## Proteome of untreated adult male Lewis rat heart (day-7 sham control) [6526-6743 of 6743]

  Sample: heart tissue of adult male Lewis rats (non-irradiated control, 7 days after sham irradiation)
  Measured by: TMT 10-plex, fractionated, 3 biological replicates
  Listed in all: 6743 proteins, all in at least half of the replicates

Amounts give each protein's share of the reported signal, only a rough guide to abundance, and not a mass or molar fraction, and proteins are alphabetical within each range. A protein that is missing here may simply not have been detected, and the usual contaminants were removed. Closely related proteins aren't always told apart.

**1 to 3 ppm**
Gene name	Protein name
Aar2	AAR2-splicing factor homolog
Abhd17b	Alpha/beta hydrolase domain-containing protein 17B
Abi3	ABI family, member 3
Amt	Aminomethyltransferase
Arhgap45	Histocompatibility (Minor) HA-1 (Predicted), isoform CRA_b
Arrdc1	Arrestin domain-containing protein 1
Asap1	Arf-GAP with SH3 domain, ANK repeat and PH domain-containing protein 1
Atat1	Alpha-tubulin N-acetyltransferase 1
Atg2a	Autophagy-related 2A
Bad	Bcl2-associated agonist of cell death
Btbd11	Ankyrin repeat and BTB/POZ domain-containing protein BTBD11
C17h5orf24	Similar to human chromosome 5 open reading frame 24
Cadm1	Cell adhesion molecule 1
Casd1	N-acetylneuraminate 9-O-acetyltransferase
Ccnd2	Cyclin D2, isoform CRA_d
Ccnd3	G1/S-specific cyclin-D3
Cdk9	Cyclin-dependent kinase 9
Cfhr4	Complement factor H-related protein
Ciao2a	Family with sequence similarity 96, member A
Clcn6	Chloride channel protein
Clock	Circadian locomoter output cycles protein kaput
Cmklr1	Chemerin-like receptor 1
Col8a1	Collagen type VIII alpha 1 chain
Cpne6	Copine 6 protein
Cptp	Ceramide-1-phosphate transfer protein
Crlf3	Cytokine receptor-like factor 3
Cyb5r4	Cytochrome b5 reductase 4
Cyp4f1	Cytochrome P450 4F1
Cyth3	Cytohesin-3
Ddx41	DEAD (Asp-Glu-Ala-Asp) box polypeptide 41
Dgcr8	DGCR8 microprocessor complex subunit
Dgkh	Diacylglycerol kinase
Dhcr24	Delta(24)-sterol reductase
Dnajc14	DnaJ homolog subfamily C member 14
Dpyd	Dihydropyrimidine dehydrogenase [NADP(+)]
Egfl7	Epidermal growth factor-like protein 7
Eif4ebp1	Eukaryotic translation initiation factor 4E-binding protein 1
Eogt	EGF domain-specific O-linked N-acetylglucosamine transferase
Etv6	Ets variant 6
Exd2	Exdl2 protein
F11	Coagulation factor XI
Fam103a1	Fam103a1 protein
Fam172a	Family with sequence similarity 172, member A
Fam241b	Family with sequence similarity 241 member B
Fdft1	Squalene synthase
Fgd6	FYVE, RhoGEF and PH domain-containing 6
Foxo1	Forkhead box protein O1
Frmd4a	FERM domain containing 4A
Frmd6	FERM domain-containing protein 6
Gfpt2	Glutamine--fructose-6-phosphate aminotransferase [isomerizing] 2
Ghr	Growth hormone receptor
Gne	Bifunctional UDP-N-acetylglucosamine 2-epimerase/N-acetylmannosamine kinase
Gramd1b	GRAM domain-containing 1B
Gtf2e2	Transcription initiation factor IIE subunit beta
Hrct1	Histidine-rich carboxyl terminus 1
Hspb11	Heat shock protein family B (small), member 11
Ighm	Immunoglobulin heavy constant epsilon
Ing1	Inhibitor of growth protein
Ints11	Integrator complex subunit 11
Ipo13	Importin 13, isoform CRA_e
Katna1	Katanin p60 ATPase-containing subunit A1
Kdm6a	[histone H3]-trimethyl-L-lysine(27) demethylase
Kifap3	Kinesin-associated protein 3
Kirrel1	Kin of IRRE-like protein 1
Lhpp	Phospholysine phosphohistidine inorganic pyrophosphate phosphatase
Lnx1	Ligand of numb-protein X 1
Lnx2	Ligand of numb-protein X 2
LOC100361907	Cfh protein
LOC103689977	Caspase-6
LOC691083	Thioesterase superfamily member 7
Med14	Mediator complex subunit 14
Mettl1	tRNA (guanine-N(7)-)-methyltransferase
Mettl16	U6 small nuclear RNA (adenine-(43)-N(6))-methyltransferase
Mlx	MAX-like protein X
Mphosph10	U3 small nucleolar ribonucleoprotein protein MPP10
Mpp2	MAGUK p55 subfamily member 2
Mrm2	Mitochondrial rRNA methyltransferase 2
Mta3	Metastasis-associated 1 family, member 3
Mtmr10	Myotubularin-related protein 10
Mtmr14	Myotubularin-related protein 14
Mto1	Mitochondrial tRNA translation optimization 1
Myrip	Rab effector MyRIP
Naa20	N(alpha)-acetyltransferase 20, NatB catalytic subunit
Nacc1	Nucleus accumbens-associated protein 1
Nbr1	Next to BRCA1 gene 1 protein
Ncf2	Neutrophil cytosolic factor 2 mutant isoform 2
Nckap5l	NCK-associated protein 5-like
Ndel1	Nuclear distribution protein nudE-like 1
Nfat5	Nuclear factor of-activated T-cells 5
Nfatc2ip	NFATC2-interacting protein
Noa1	MMR_HSR1 domain containing protein RGD1359460
Nprl3	NPR3-like, GATOR1 complex subunit
Nt5c	5', 3'-nucleotidase, cytosolic
Nudt14	Nudix (Nucleoside diphosphate linked moiety X)-type motif 14 (Predicted)
Osbp2	Oxysterol-binding protein
Osbpl5	Oxysterol-binding protein
Parn	Poly(A)-specific ribonuclease
Pcdhgc3	Protocadherin gamma c3
Pcsk1n	Proprotein convertase subtilisin/kexin type 1 inhibitor
Pla2g4a	Cytosolic phospholipase A2
Pla2g7	Platelet-activating factor acetylhydrolase
Plcg2	1-phosphatidylinositol 4,5-bisphosphate phosphodiesterase gamma-2
Plekho1	Pleckstrin homology domain-containing family O member 1
Polr1c	Polymerase (RNA) I polypeptide C
Pqbp1	Polyglutamine-binding protein 1
Prcp	Prolylcarboxypeptidase
Prps2	Ribose-phosphate pyrophosphokinase 2
Prr14	Proline rich 14
Pwp2	PWP2, small subunit processome component
Rasgrp2	RAS guanyl releasing protein 2 (Calcium and DAG-regulated) (Predicted), isoform CRA_b
Rel	REL proto-oncogene, NF-kB subunit
Rfc4	Replication factor C (Activator 1) 4 (Predicted), isoform CRA_a
Rgcc	Regulator of cell cycle RGCC
RGD1311744	Similar to RIKEN cDNA 5830475I06
RGD1564804	Similar to chromosome 1 open reading frame 50
Ring1	Ring finger protein 1
Rnf126	Ring finger protein 126
Rrp1	Ribosomal RNA processing 1 homolog (S. cerevisiae)
Rrp7a	Ribosomal RNA-processing 7 homolog A
RT1.S3	MHC class Ib RT1.S3
Sept5	Septin 5, isoform CRA_d
Serinc3	Serine incorporator 3
Setd1a	SET domain-containing 1A
Sgpp1	Sphingosine-1-phosphate phosphatase 1
Siae	Sialate O-acetylesterase
Slc17a5	Sialin
Slc2a13	Proton myo-inositol cotransporter
Slc38a7	Sodium-coupled neutral amino acid transporter 7
Slc4a2	Anion exchange protein 2
Smad2	Mothers against decapentaplegic homolog
Smg9	Nonsense-mediated mRNA decay factor SMG9
Sphk2	RCG53912, isoform CRA_a
Srfbp1	Serum response factor-binding protein 1
Stard3	RCG33556, isoform CRA_b
Stard5	Similar to StAR-related protein 1-4E (Predicted), isoform CRA_a
Sting1	Stimulator of interferon genes protein
Stx11	Syntaxin 11
Sufu	Suppressor of fused homolog
Taf6l	TAF6-like RNA polymerase II, p300/CBP-associated factor (PCAF)-associated factor (Predicted)
Taok3	Serine/threonine-protein kinase TAO3
Tdp1	Tyrosyl-DNA phosphodiesterase 1
Thap11	THAP domain containing 11 (Predicted)
Thsd1	Thrombospondin type 1 domain-containing 1
Tldc1	TBC/LysM-associated domain-containing 1
Tle4	RCG48308, isoform CRA_c
Tmem115	Transmembrane protein 115
Tnk2	Activated CDC42 kinase 1
Tpbg	Trophoblast glycoprotein
Trappc6a	Trafficking protein particle complex 6A
Trim50	E3 ubiquitin-protein ligase TRIM50
Tspan14	Tetraspanin
Tsr1	RCG34104, isoform CRA_a
Ttc17	Tetratricopeptide repeat protein 17
Ttf2	Transcription termination factor 2
Tubgcp6	Tubulin, gamma complex-associated protein 6
Ubp1	Upstream-binding protein 1
Utp15	U3 small nucleolar RNA-associated protein 15 homolog
Veph1	Ventricular zone-expressed PH domain-containing protein homolog 1
Vps54	Vacuolar protein sorting-associated protein 54
Vsnl1	Visinin-like protein 1
Wdr46	BING4 protein
Xiap	Inhibitor of apoptosis protein 3
Xpc	XPC complex subunit, DNA damage recognition and repair factor
Xxylt1	Xyloside xylosyltransferase 1
Zfp691	RCG50438, isoform CRA_a
Zkscan3	Zinc finger protein 307, isoform CRA_b
Zmat1	RCG38044, isoform CRA_b

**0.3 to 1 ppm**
Gene	Protein
A0A0G2JWL1	Uncharacterized protein
Accs	Accs protein
Agtrap	Type-1 angiotensin II receptor-associated protein
Aldh1a3	Aldehyde dehydrogenase family 1 subfamily A3
Alg14	UDP-N-acetylglucosamine transferase subunit ALG14
Amph	Amphiphysin
Ang	Angiogenin
Asb1	Ankyrin repeat and SOCS box-containing 1
Asb10	Ankyrin repeat and SOCS box-containing 10
Bcl10	B-cell lymphoma/leukemia 10
C1galt1	Glycoprotein-N-acetylgalactosamine 3-beta-galactosyltransferase 1
Carns1	Carnosine synthase 1
Cdk18	PCTAIRE-motif protein kinase 3
Chpf	Hexosyltransferase
Cln5	Bis(monoacylglycero)phosphate synthase CLN5
Csf1r	Macrophage colony-stimulating factor 1 receptor
Csgalnact2	Hexosyltransferase
Ctsf	Cathepsin F
Ddx10	RNA helicase
Dtnbp1	Dysbindin
Etnppl	Ethanolamine-phosphate phospho-lyase
Fbxo38	F-box protein 38
Fes	Tyrosine-protein kinase
G6pc3	Glucose-6-phosphatase 3
Gtf3c3	General transcription factor IIIC subunit 3
Helz	Helicase with zinc finger
Ints14	Integrator complex subunit 14
Lrrk2	Leucine-rich repeat kinase 2
Maco1	Macoilin
Med1	Mediator of RNA polymerase II transcription subunit 1
Mphosph8	M-phase phosphoprotein 8
Noc2l	Nucleolar complex associated 2 homolog (S. cerevisiae)
Pacc1	Proton-activated chloride channel
Pde6d	Phosphodiesterase 6D
Pip5k1c	Phosphatidylinositol 4-phosphate 5-kinase type-1 gamma
Pja2	E3 ubiquitin-protein ligase Praja-2
Pld2	Phospholipase D2
Plek	Pleckstrin
Plekha4	Pleckstrin homology domain-containing family A member 4
Pomk	Protein O-mannose kinase
Psmg3	Proteasome assembly chaperone 3
Ptprj	Protein tyrosine phosphatase, receptor type, J
Rcor2	REST corepressor 2
Rflnb	Refilin-B
Ssc5d	Scavenger receptor cysteine-rich family member with 5 domains
Ssh2	Slingshot homolog 2 (Drosophila) (Predicted)
Tango6	Transport and golgi organization 6 homolog
Tbc1d2	TBC1 domain family member 2A
Tfcp2	Tcfcp2 protein
Trpm7	Transient receptor potential cation channel subfamily M member 7
Vcam1	Vascular cell adhesion protein 1